## CELE_R04D3.3 – Uncharacterized protein, Caenorhabditis elegans

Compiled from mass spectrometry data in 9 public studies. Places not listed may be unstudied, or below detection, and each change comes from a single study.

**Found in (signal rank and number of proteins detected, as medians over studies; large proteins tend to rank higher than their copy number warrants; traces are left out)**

* gonad [no. 1800 of 2700 (1 study)]
* whole body [no. 2800 of 5100 (3 studies, 2200 to 3200)]
* whole organism [no. 3200 of 5300 (1 study)]
* whole animal [no. 3700 of 5500 (2 studies, 3400 to 3900)]

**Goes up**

* insoluble protein aggregates from Caenorhabditis elegans | day 6 vs day 0, wild type | 1.9× (n=3)
* 1-day-old adult Caenorhabditis elegans wild-type worms | cisplatin (300 ug/ml, 6 h) vs untreated | 1.5× (n=4)
* 1-day-old adult Caenorhabditis elegans sek-1 mutant worms | cisplatin (300 ug/ml, 6 h) vs untreated, in sek-1 mutants | 1.5× (n=4)

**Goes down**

* whole adult Caenorhabditis elegans worms fed E. coli HT115 | ncl-1 RNAi vs control RNAi at adult day 6 | 1.6× (n=5)